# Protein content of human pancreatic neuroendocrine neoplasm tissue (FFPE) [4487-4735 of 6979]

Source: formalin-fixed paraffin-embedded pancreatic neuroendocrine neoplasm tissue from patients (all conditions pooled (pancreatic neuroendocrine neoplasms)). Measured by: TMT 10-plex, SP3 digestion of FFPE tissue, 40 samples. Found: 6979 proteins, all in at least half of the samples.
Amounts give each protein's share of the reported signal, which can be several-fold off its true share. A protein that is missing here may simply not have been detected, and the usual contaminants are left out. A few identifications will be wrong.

| Rank | Gene | Accession | Name | Abundance (ppm) |
| --- | --- | --- | --- | --- |
| 4487 | SLC2A3 | P11169 | Solute carrier family 2, facilitated glucose transporter member 3 | 20 |
| 4488 | EXOSC5 | Q9NQT4 | Exosome complex component RRP46 | 20 |
| 4489 | POLR1D | Q9Y2S0 | DNA-directed RNA polymerases I and III subunit RPAC2 | 20 |
| 4490 | CPSF3 | Q9UKF6 | Cleavage and polyadenylation specificity factor subunit 3 | 20 |
| 4491 | GTF3C2 | Q8WUA4 | General transcription factor 3C polypeptide 2 | 20 |
| 4492 | TATDN3 | Q17R31 | Deoxyribonuclease TATDN3 | 20 |
| 4493 | CREB1 | P16220 | Cyclic AMP-responsive element-binding protein 1 | 20 |
| 4494 | EIF2D | P41214 | Eukaryotic translation initiation factor 2D | 20 |
| 4495 | MAP6 | Q96JE9 | Microtubule-associated protein 6 | 20 |
| 4496 | HAX1 | O00165 | HCLS1-associated protein X-1 | 20 |
| 4497 | STK38L | Q9Y2H1 | Serine/threonine-protein kinase 38-like | 20 |
| 4498 | PAXBP1 | Q9Y5B6 | PAX3- and PAX7-binding protein 1 | 20 |
| 4499 | PRNP | P04156 | Major prion protein | 20 |
| 4500 | SPATS2 | Q86XZ4 | Spermatogenesis-associated serine-rich protein 2 | 20 |
| 4501 | SH3BP1 | Q9Y3L3 | SH3 domain-binding protein 1 | 20 |
| 4502 | MRPS11 | P82912 | Small ribosomal subunit protein uS11m | 20 |
| 4503 | GPATCH4 | Q5T3I0 | G patch domain-containing protein 4 | 20 |
| 4504 | LTN1 | O94822 | E3 ubiquitin-protein ligase listerin | 20 |
| 4505 | D2HGDH | Q8N465 | D-2-hydroxyglutarate dehydrogenase, mitochondrial | 20 |
| 4506 | MED17 | Q9NVC6 | Mediator of RNA polymerase II transcription subunit 17 | 20 |
| 4507 | AFTPH | Q6ULP2 | Aftiphilin | 20 |
| 4508 | ELP3 | Q9H9T3 | Elongator complex protein 3 | 20 |
| 4509 | VRK1 | Q99986 | Serine/threonine-protein kinase VRK1 | 20 |
| 4510 | NR3C1 | P04150 | Glucocorticoid receptor | 20 |
| 4511 | SLC25A25 | Q6KCM7 | Mitochondrial adenyl nucleotide antiporter SLC25A25 | 20 |
| 4512 | RNASE2 | P10153 | Non-secretory ribonuclease | 20 |
| 4513 | BNIP3 | Q12983 | BCL2/adenovirus E1B 19 kDa protein-interacting protein 3 | 20 |
| 4514 | NFXL1 | Q6ZNB6 | NF-X1-type zinc finger protein NFXL1 | 20 |
| 4515 | TEX2 | Q8IWB9 | Testis-expressed protein 2 | 20 |
| 4516 | POLR3A | O14802 | DNA-directed RNA polymerase III subunit RPC1 | 20 |
| 4517 | CFDP1 | Q9UEE9 | Craniofacial development protein 1 | 20 |
| 4518 | LUC7L | Q9NQ29 | Putative RNA-binding protein Luc7-like 1 | 20 |
| 4519 | CRLF3 | Q8IUI8 | Cytokine receptor-like factor 3 | 20 |
| 4520 | AFG2A | Q8NB90 | ATPase family gene 2 protein homolog A | 20 |
| 4521 | ACTR5 | Q9H9F9 | Actin-related protein 5 | 20 |
| 4522 | TECPR1 | Q7Z6L1 | Tectonin beta-propeller repeat-containing protein 1 | 20 |
| 4523 | OCIAD2 | Q56VL3 | OCIA domain-containing protein 2 | 20 |
| 4524 | CPA1 | P15085 | Carboxypeptidase A1 | 20 |
| 4525 | PPP2R5C | Q13362 | Serine/threonine-protein phosphatase 2A 56 kDa regulatory subunit gamma isoform | 20 |
| 4526 | MTR | Q99707 | Methionine synthase | 20 |
| 4527 | HPGD | P15428 | 15-hydroxyprostaglandin dehydrogenase [NAD(+)] | 20 |
| 4528 | UBE2Q1 | Q7Z7E8 | Ubiquitin-conjugating enzyme E2 Q1 | 20 |
| 4529 | MANBAL | Q9NQG1 | Protein MANBAL | 20 |
| 4530 | NT5DC1 | Q5TFE4 | 5'-nucleotidase domain-containing protein 1 | 20 |
| 4531 | FABP1 | P07148 | Fatty acid-binding protein, liver | 20 |
| 4532 | BTAF1 | O14981 | TATA-binding protein-associated factor 172 | 20 |
| 4533 | UQCRH | P07919 | Cytochrome b-c1 complex subunit 6, mitochondrial | 20 |
| 4534 | MRPS14 | O60783 | Small ribosomal subunit protein uS14m | 20 |
| 4535 | POLG | P54098 | DNA polymerase subunit gamma-1 | 20 |
| 4536 | YPEL5 | P62699 | Protein yippee-like 5 | 20 |
| 4537 | OXSM | Q9NWU1 | 3-oxoacyl-[acyl-carrier-protein] synthase, mitochondrial | 20 |
| 4538 | QRICH1 | Q2TAL8 | Transcriptional regulator QRICH1 | 20 |
| 4539 | ACSS3 | Q9H6R3 | Acyl-CoA synthetase short-chain family member 3, mitochondrial | 20 |
| 4540 | DGKA | P23743 | Diacylglycerol kinase alpha | 20 |
| 4541 | MRPL27 | Q9P0M9 | Large ribosomal subunit protein bL27m | 20 |
| 4542 | CDC23 | Q9UJX2 | Cell division cycle protein 23 homolog | 20 |
| 4543 | RGS10 | O43665 | Regulator of G-protein signaling 10 | 20 |
| 4544 | GCLM | P48507 | Glutamate--cysteine ligase regulatory subunit | 20 |
| 4545 | RIMBP2 | O15034 | RIMS-binding protein 2 | 20 |
| 4546 | E2F4 | Q16254 | Transcription factor E2F4 | 20 |
| 4547 | SLC7A5 | Q01650 | Large neutral amino acids transporter small subunit 1 | 20 |
| 4548 | MEN1 | O00255 | Menin | 20 |
| 4549 | WDR43 | Q15061 | WD repeat-containing protein 43 | 20 |
| 4550 | DHRS11 | Q6UWP2 | Dehydrogenase/reductase SDR family member 11 | 19 |
| 4551 | ANGPTL2 | Q9UKU9 | Angiopoietin-related protein 2 | 19 |
| 4552 | HBG1 | P69891 | Hemoglobin subunit gamma-1 | 19 |
| 4553 | VPS37A | Q8NEZ2 | Vacuolar protein sorting-associated protein 37A | 19 |
| 4554 | MAPK14 | Q16539 | Mitogen-activated protein kinase 14 | 19 |
| 4555 | UBE2E2 | Q96LR5 | Ubiquitin-conjugating enzyme E2 E2 | 19 |
| 4556 | NISCH | Q9Y2I1 | Nischarin | 19 |
| 4557 | TRAPPC13 | A5PLN9 | Trafficking protein particle complex subunit 13 | 19 |
| 4558 | MYO5B | Q9ULV0 | Unconventional myosin-Vb | 19 |
| 4559 | DHTKD1 | Q96HY7 | 2-oxoadipate dehydrogenase complex component E1 | 19 |
| 4560 | MAP4K5 | Q9Y4K4 | Mitogen-activated protein kinase kinase kinase kinase 5 | 19 |
| 4561 | ACACB | O00763 | Acetyl-CoA carboxylase 2 | 19 |
| 4562 | TBC1D10A | Q9BXI6 | TBC1 domain family member 10A | 19 |
| 4563 | PPP2R5A | Q15172 | Serine/threonine-protein phosphatase 2A 56 kDa regulatory subunit alpha isoform | 19 |
| 4564 | MICAL2 | O94851 | [F-actin]-monooxygenase MICAL2 | 19 |
| 4565 | PDE4D | Q08499 | 3',5'-cyclic-AMP phosphodiesterase 4D | 19 |
| 4566 | GID8 | Q9NWU2 | Glucose-induced degradation protein 8 homolog | 19 |
| 4567 | AGPAT3 | Q9NRZ7 | 1-acyl-sn-glycerol-3-phosphate acyltransferase gamma | 19 |
| 4568 | LYN | P07948 | Tyrosine-protein kinase Lyn | 19 |
| 4569 | IGKV3-11 | P04433 | Immunoglobulin kappa variable 3-11 | 19 |
| 4570 | CWC22 | Q9HCG8 | Pre-mRNA-splicing factor CWC22 homolog | 19 |
| 4571 | UTP6 | Q9NYH9 | U3 small nucleolar RNA-associated protein 6 homolog | 19 |
| 4572 | APBA1 | Q02410 | Amyloid-beta A4 precursor protein-binding family A member 1 | 19 |
| 4573 | HLA-F | P30511 | HLA class I histocompatibility antigen, alpha chain F | 19 |
| 4574 | AKR1C4 | P17516 | Aldo-keto reductase family 1 member C4 | 19 |
| 4575 | CD99 | P14209 | CD99 antigen | 19 |
| 4576 | FAM234A | Q9H0X4 | Protein FAM234A | 19 |
| 4577 | MBOAT2 | Q6ZWT7 | Membrane-bound glycerophospholipid O-acyltransferase 2 | 19 |
| 4578 | PCLO | Q9Y6V0 | Protein piccolo | 19 |
| 4579 | PRR36 | Q9H6K5 | Proline-rich protein 36 | 19 |
| 4580 | COMMD9 | Q9P000 | COMM domain-containing protein 9 | 19 |
| 4581 | DERL1 | Q9BUN8 | Derlin-1 | 19 |
| 4582 | ANO10 | Q9NW15 | Anoctamin-10 | 19 |
| 4583 | SNX15 | Q9NRS6 | Sorting nexin-15 | 19 |
| 4584 | HSF1 | Q00613 | Heat shock factor protein 1 | 19 |
| 4585 | TMEM106B | Q9NUM4 | Transmembrane protein 106B | 19 |
| 4586 | NDUFAF5 | Q5TEU4 | Arginine-hydroxylase NDUFAF5, mitochondrial | 19 |
| 4587 | TRIM34 | Q9BYJ4 | E3 ubiquitin-protein ligase TRIM34 | 19 |
| 4588 | DKK3 | Q9UBP4 | Dickkopf-related protein 3 | 19 |
| 4589 | ITGB3 | P05106 | Integrin beta-3 | 19 |
| 4590 | SMYD5 | Q6GMV2 | Protein-lysine N-trimethyltransferase SMYD5 | 19 |
| 4591 | GATC | O43716 | Glutamyl-tRNA(Gln) amidotransferase subunit C, mitochondrial | 19 |
| 4592 | ADAM17 | P78536 | Disintegrin and metalloproteinase domain-containing protein 17 | 19 |
| 4593 | CCDC137 | Q6PK04 | Coiled-coil domain-containing protein 137 | 19 |
| 4594 | AP3S2 | P59780 | AP-3 complex subunit sigma-2 | 19 |
| 4595 | TMED5 | Q9Y3A6 | Transmembrane emp24 domain-containing protein 5 | 19 |
| 4596 | BRD8 | Q9H0E9 | Bromodomain-containing protein 8 | 19 |
| 4597 | MMP2 | P08253 | 72 kDa type IV collagenase | 19 |
| 4598 | SMAD2 | Q15796 | Mothers against decapentaplegic homolog 2 | 19 |
| 4599 | RSBN1 | Q5VWQ0 | Lysine-specific demethylase 9 | 19 |
| 4600 | RPAP1 | Q9BWH6 | RNA polymerase II-associated protein 1 | 19 |
| 4601 | RRP8 | O43159 | Ribosomal RNA-processing protein 8 | 19 |
| 4602 | HYCC2 | Q8IXS8 | Hyccin 2 | 19 |
| 4603 | MEAF6 | Q9HAF1 | Chromatin modification-related protein MEAF6 | 19 |
| 4604 | CLPTM1L | Q96KA5 | Lipid scramblase CLPTM1L | 19 |
| 4605 | EARS2 | Q5JPH6 | Nondiscriminating glutamyl-tRNA synthetase EARS2, mitochondrial | 19 |
| 4606 | TDRP | Q86YL5 | Testis development-related protein | 19 |
| 4607 | MEAK7 | Q6P9B6 | MTOR-associated protein MEAK7 | 19 |
| 4608 | ATF1 | P18846 | Cyclic AMP-dependent transcription factor ATF-1 | 19 |
| 4609 | CHUK | O15111 | Inhibitor of nuclear factor kappa-B kinase subunit alpha | 19 |
| 4610 | LAMA3 | Q16787 | Laminin subunit alpha-3 | 19 |
| 4611 | DCAF16 | Q9NXF7 | DDB1- and CUL4-associated factor 16 | 19 |
| 4612 | PCID2 | Q5JVF3 | PCI domain-containing protein 2 | 19 |
| 4613 | TAF10 | Q12962 | Transcription initiation factor TFIID subunit 10 | 19 |
| 4614 | TRMT11 | Q7Z4G4 | tRNA (guanine(10)-N(2))-methyltransferase TRMT11 | 19 |
| 4615 | HDDC2 | Q7Z4H3 | 5'-deoxynucleotidase HDDC2 | 19 |
| 4616 | ATM | Q13315 | Serine-protein kinase ATM | 19 |
| 4617 | NTHL1 | P78549 | Endonuclease III-like protein 1 | 19 |
| 4618 | COL22A1 | Q8NFW1 | Collagen alpha-1(XXII) chain | 19 |
| 4619 | DNAJB14 | Q8TBM8 | DnaJ homolog subfamily B member 14 | 19 |
| 4620 | FASTKD5 | Q7L8L6 | FAST kinase domain-containing protein 5, mitochondrial | 19 |
| 4621 | AP3M1 | Q9Y2T2 | AP-3 complex subunit mu-1 | 19 |
| 4622 | CLMN | Q96JQ2 | Calmin | 19 |
| 4623 | GFM2 | Q969S9 | Ribosome-releasing factor 2, mitochondrial | 19 |
| 4624 | SPIRE1 | Q08AE8 | Protein spire homolog 1 | 19 |
| 4625 | VAT1L | Q9HCJ6 | Synaptic vesicle membrane protein VAT-1 homolog-like | 19 |
| 4626 | POLR3C | Q9BUI4 | DNA-directed RNA polymerase III subunit RPC3 | 19 |
| 4627 | RANBP6 | O60518 | Ran-binding protein 6 | 19 |
| 4628 | CYLD | Q9NQC7 | Ubiquitin carboxyl-terminal hydrolase CYLD | 19 |
| 4629 | ABCC4 | O15439 | ATP-binding cassette sub-family C member 4 | 19 |
| 4630 | CD46 | P15529 | Membrane cofactor protein | 19 |
| 4631 | DEPTOR | Q8TB45 | DEP domain-containing mTOR-interacting protein | 19 |
| 4632 | MTMR3 | Q13615 | Phosphatidylinositol-3,5-bisphosphate 3-phosphatase MTMR3 | 19 |
| 4633 | INTS5 | Q6P9B9 | Integrator complex subunit 5 | 19 |
| 4634 | ANTXR1 | Q9H6X2 | Anthrax toxin receptor 1 | 18 |
| 4635 | MOB2 | Q70IA6 | MOB kinase activator 2 | 18 |
| 4636 | UBN2 | Q6ZU65 | Ubinuclein-2 | 18 |
| 4637 | RPF1 | Q9H9Y2 | Ribosome production factor 1 | 18 |
| 4638 | MNDA | P41218 | Myeloid cell nuclear differentiation antigen | 18 |
| 4639 | CEMIP2 | Q9UHN6 | Cell surface hyaluronidase CEMIP2 | 18 |
| 4640 | ARFIP2 | P53365 | Arfaptin-2 | 18 |
| 4641 | CDK2AP2 | O75956 | Cyclin-dependent kinase 2-associated protein 2 | 18 |
| 4642 | RPP30 | P78346 | Ribonuclease P protein subunit p30 | 18 |
| 4643 | PECR | Q9BY49 | Peroxisomal trans-2-enoyl-CoA reductase | 18 |
| 4644 | SETMAR | Q53H47 | Histone-lysine N-methyltransferase SETMAR | 18 |
| 4645 | VAMP7 | P51809 | Vesicle-associated membrane protein 7 | 18 |
| 4646 | MOCS2 | O96033 | Molybdopterin synthase sulfur carrier subunit | 18 |
| 4647 | GTPBP6 | O43824 | Putative GTP-binding protein 6 | 18 |
| 4648 | OSBPL6 | Q9BZF3 | Oxysterol-binding protein-related protein 6 | 18 |
| 4649 | CALB2 | P22676 | Calretinin | 18 |
| 4650 | TIMM8A | O60220 | Mitochondrial import inner membrane translocase subunit Tim8 A | 18 |
| 4651 | PDCL3 | Q9H2J4 | Phosducin-like protein 3 | 18 |
| 4652 | SMG1 | Q96Q15 | Serine/threonine-protein kinase SMG1 | 18 |
| 4653 | HGH1 | Q9BTY7 | Protein HGH1 homolog | 18 |
| 4654 | APOM | O95445 | Apolipoprotein M | 18 |
| 4655 | CHMP3 | Q9Y3E7 | Charged multivesicular body protein 3 | 18 |
| 4656 | RPL36AL | Q969Q0 | Ribosomal protein eL42-like | 18 |
| 4657 | PAX6 | P26367 | Paired box protein Pax-6 | 18 |
| 4658 | WDR46 | O15213 | WD repeat-containing protein 46 | 18 |
| 4659 | ARHGEF6 | Q15052 | Rho guanine nucleotide exchange factor 6 | 18 |
| 4660 | NEGR1 | Q7Z3B1 | Neuronal growth regulator 1 | 18 |
| 4661 | ZFYVE19 | Q96K21 | Abscission/NoCut checkpoint regulator | 18 |
| 4662 | PREX1 | Q8TCU6 | Phosphatidylinositol 3,4,5-trisphosphate-dependent Rac exchanger 1 protein | 18 |
| 4663 | MRPL55 | Q7Z7F7 | Large ribosomal subunit protein mL55 | 18 |
| 4664 | PNISR | Q8TF01 | Arginine/serine-rich protein PNISR | 18 |
| 4665 | NMT2 | O60551 | Glycylpeptide N-tetradecanoyltransferase 2 | 18 |
| 4666 | IFIT3 | O14879 | Interferon-induced protein with tetratricopeptide repeats 3 | 18 |
| 4667 | ABCD1 | P33897 | ATP-binding cassette sub-family D member 1 | 18 |
| 4668 | UPP1 | Q16831 | Uridine phosphorylase 1 | 18 |
| 4669 | LRATD2 | Q96KN1 | Protein LRATD2 | 18 |
| 4670 | PTPN9 | P43378 | Tyrosine-protein phosphatase non-receptor type 9 | 18 |
| 4671 | CHD1L | Q86WJ1 | Chromodomain-helicase-DNA-binding protein 1-like | 18 |
| 4672 | TRIM24 | O15164 | Transcription intermediary factor 1-alpha | 18 |
| 4673 | CD93 | Q9NPY3 | Complement component C1q receptor | 18 |
| 4674 | STK11IP | Q8N1F8 | Serine/threonine-protein kinase 11-interacting protein | 18 |
| 4675 | TRAPPC11 | Q7Z392 | Trafficking protein particle complex subunit 11 | 18 |
| 4676 | INTS8 | Q75QN2 | Integrator complex subunit 8 | 18 |
| 4677 | UBE4B | O95155 | Ubiquitin conjugation factor E4 B | 18 |
| 4678 | MRPL20 | Q9BYC9 | Large ribosomal subunit protein bL20m | 18 |
| 4679 | MRPS18B | Q9Y676 | Small ribosomal subunit protein mS40 | 18 |
| 4680 | IGHV4OR15-8 | A6NJ16 | Putative V-set and immunoglobulin domain-containing-like protein IGHV4OR15-8 | 18 |
| 4681 | BAIAP2L1 | Q9UHR4 | BAR/IMD domain-containing adapter protein 2-like 1 | 18 |
| 4682 | DERPC | P0CG12 | Decreased expression in renal and prostate cancer protein | 18 |
| 4683 | PARD3 | Q8TEW0 | Partitioning defective 3 homolog | 18 |
| 4684 | TP53I11 | O14683 | Tumor protein p53-inducible protein 11 | 18 |
| 4685 | ZNF862 | O60290 | Zinc finger protein 862 | 18 |
| 4686 | TRAPPC2L | Q9UL33 | Trafficking protein particle complex subunit 2-like protein | 18 |
| 4687 | TMEM126A | Q9H061 | Transmembrane protein 126A | 18 |
| 4688 | PDE5A | O76074 | cGMP-specific 3',5'-cyclic phosphodiesterase | 18 |
| 4689 | PHOX2B | Q99453 | Paired mesoderm homeobox protein 2B | 18 |
| 4690 | PWP2 | Q15269 | Periodic tryptophan protein 2 homolog | 18 |
| 4691 | TRIM33 | Q9UPN9 | E3 ubiquitin-protein ligase TRIM33 | 18 |
| 4692 | RAI1 | Q7Z5J4 | Retinoic acid-induced protein 1 | 18 |
| 4693 | WDR24 | Q96S15 | GATOR2 complex protein WDR24 | 18 |
| 4694 | HECW2 | Q9P2P5 | E3 ubiquitin-protein ligase HECW2 | 18 |
| 4695 | EXOSC9 | Q06265 | Exosome complex component RRP45 | 18 |
| 4696 | SMG6 | Q86US8 | Telomerase-binding protein EST1A | 18 |
| 4697 | SLC43A3 | Q8NBI5 | Equilibrative nucleobase transporter 1 | 18 |
| 4698 | COMMD10 | Q9Y6G5 | COMM domain-containing protein 10 | 18 |
| 4699 | KTI12 | Q96EK9 | Protein KTI12 homolog | 18 |
| 4700 | CEP250 | Q9BV73 | Centrosome-associated protein CEP250 | 18 |
| 4701 | SRM | P19623 | Spermidine synthase | 18 |
| 4702 | FNDC3B | Q53EP0 | Fibronectin type III domain-containing protein 3B | 18 |
| 4703 | RRAS2 | P62070 | Ras-related protein R-Ras2 | 18 |
| 4704 | SRCAP | Q6ZRS2 | Helicase SRCAP | 18 |
| 4705 | RBL2 | Q08999 | Retinoblastoma-like protein 2 | 18 |
| 4706 | TMEM165 | Q9HC07 | Putative divalent cation/proton antiporter TMEM165 | 18 |
| 4707 | LOXL1 | Q08397 | Lysyl oxidase homolog 1 | 18 |
| 4708 | DNAJA3 | Q96EY1 | DnaJ homolog subfamily A member 3, mitochondrial | 18 |
| 4709 | HERC4 | Q5GLZ8 | Probable E3 ubiquitin-protein ligase HERC4 | 18 |
| 4710 | RAPGEF4 | Q8WZA2 | Rap guanine nucleotide exchange factor 4 | 18 |
| 4711 | BPGM | P07738 | Bisphosphoglycerate mutase | 17 |
| 4712 | PACS2 | Q86VP3 | Phosphofurin acidic cluster sorting protein 2 | 17 |
| 4713 | DNAJB4 | Q9UDY4 | DnaJ homolog subfamily B member 4 | 17 |
| 4714 | GGT7 | Q9UJ14 | Glutathione hydrolase 7 | 17 |
| 4715 | CDH10 | Q9Y6N8 | Cadherin-10 | 17 |
| 4716 | SNTA1 | Q13424 | Alpha-1-syntrophin | 17 |
| 4717 | TIMM10B | Q9Y5J6 | Mitochondrial import inner membrane translocase subunit Tim10 B | 17 |
| 4718 | MID1 | O15344 | E3 ubiquitin-protein ligase Midline-1 | 17 |
| 4719 | ELP4 | Q96EB1 | Elongator complex protein 4 | 17 |
| 4720 | SMIM12 | Q96EX1 | Small integral membrane protein 12 | 17 |
| 4721 | FAM167A | Q96KS9 | Protein FAM167A | 17 |
| 4722 | DNAJC25 | Q9H1X3 | DnaJ homolog subfamily C member 25 | 17 |
| 4723 | LENG1 | Q96BZ8 | Leukocyte receptor cluster member 1 | 17 |
| 4724 | TSPYL5 | Q86VY4 | Testis-specific Y-encoded-like protein 5 | 17 |
| 4725 | NDUFV3 | P56181 | NADH dehydrogenase [ubiquinone] flavoprotein 3, mitochondrial | 17 |
| 4726 | EXOSC8 | Q96B26 | Exosome complex component RRP43 | 17 |
| 4727 | DDX60 | Q8IY21 | Probable ATP-dependent RNA helicase DDX60 | 17 |
| 4728 | CYBC1 | Q9BQA9 | Cytochrome b-245 chaperone 1 | 17 |
| 4729 | DAGLB | Q8NCG7 | Diacylglycerol lipase-beta | 17 |
| 4730 | PIP5K1C | O60331 | Phosphatidylinositol 4-phosphate 5-kinase type-1 gamma | 17 |
| 4731 | RSRC1 | Q96IZ7 | Serine/Arginine-related protein 53 | 17 |
| 4732 | BAZ2A | Q9UIF9 | Bromodomain adjacent to zinc finger domain protein 2A | 17 |
| 4733 | HYPK | Q9NX55 | Huntingtin-interacting protein K | 17 |
| 4734 | HPS6 | Q86YV9 | BLOC-2 complex member HPS6 | 17 |
| 4735 | MIEF1 | Q9NQG6 | Mitochondrial dynamics protein MIEF1 | 17 |